## lexA – LexA repressor in Staphylococcus aureus

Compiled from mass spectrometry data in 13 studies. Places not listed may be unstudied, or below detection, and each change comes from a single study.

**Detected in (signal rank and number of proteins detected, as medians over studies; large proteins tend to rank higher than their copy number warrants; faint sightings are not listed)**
• cultured cells [rank 750 of 1500 (12 studies, middle half 740 to 830)]

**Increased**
• cells of Staphylococcus aureus USA300 LAC grown in TSB | 16 h vs 3 h of growth | 1.5-fold (n=4)

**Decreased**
• Staphylococcus aureus USA300 JE2 strains grown in Mueller-Hinton broth | monensin-resistant mutant 2 vs susceptible parent strain | 1.3-fold (n=2)
• Staphylococcus aureus USA300 JE2 strains grown in Mueller-Hinton broth | monensin-resistant mutant 3 vs susceptible parent strain | 1.5-fold (n=2)
• Staphylococcus aureus USA300 JE2 strains grown in Mueller-Hinton broth | monensin-resistant mutant 4 vs susceptible parent strain | 1.4-fold (n=2)
• Staphylococcus aureus JE2 (MRSA) cultures grown on agar | growth on bovine serum vs growth on BHI | 2.4-fold (n=5)
• Staphylococcus aureus JE2 (MRSA) cultures grown on agar | growth in milk vs growth on BHI | quantified only in BHI (n=5)